## Plasmodium falciparum PF3D7_1245900, Ankyrin-repeat protein, putative

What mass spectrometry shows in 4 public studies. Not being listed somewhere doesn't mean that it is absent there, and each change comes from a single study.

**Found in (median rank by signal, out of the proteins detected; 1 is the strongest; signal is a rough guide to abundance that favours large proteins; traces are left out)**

• asexual blood stage (Plasmodium falciparum with Homo sapiens) | #1700 of 5900 (1 study)
• gametocytes | #2000 of 4300 (1 study)
• cultured cells | #2200 of 3800 (2 studies, 1800 to 2600)
• cultured cells (Plasmodium falciparum with Homo sapiens) | #1800 of 2600 (1 study)

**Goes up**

• asexual blood-stage Plasmodium falciparum 3D7 RBX1-HA DiCre parasites | rapamycin-induced RBX1 knockout vs DMSO, harvested at 44 h | 1.6× (n=5)